## NMD4 – Nonsense-mediated decay protein 4, Saccharomyces cerevisiae

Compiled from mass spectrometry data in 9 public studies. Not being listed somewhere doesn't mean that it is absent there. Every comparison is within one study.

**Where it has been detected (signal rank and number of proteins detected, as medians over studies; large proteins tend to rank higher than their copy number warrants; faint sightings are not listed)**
  cultured cells: no. 2200 of 3500 (6 studies, 1800 to 3200)

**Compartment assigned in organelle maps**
  cytosol: yeast cells

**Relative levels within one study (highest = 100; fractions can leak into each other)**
  fractions of cultured cells: 6,000 g pellet 100, 3,000 g pellet 88, 12,000 g pellet 81, 1,000 g pellet 69, down to cytosol 11

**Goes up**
  UPF3 deletion vs wild type [Saccharomyces cerevisiae cells]: 2.2-fold (n=4)

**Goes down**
  desiccated and rehydrated soluble fraction vs total lysate [clarified lysate of Saccharomyces cerevisiae BY4742 cells from log-phase culture]: 2.1-fold (n=3)

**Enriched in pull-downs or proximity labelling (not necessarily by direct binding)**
  Dhh1-TAP pull-down vs total extract [TAP-tag purifications from Saccharomyces cerevisiae cells vs total protein extract of Saccharomyces cerevisiae cells]: quantified only in Dhh1 pull-down (n=3)
  Lsm7-TAP pull-down vs total extract [TAP-tag purifications from Saccharomyces cerevisiae cells vs total protein extract of Saccharomyces cerevisiae cells]: quantified only in Lsm7 pull-down (n=3)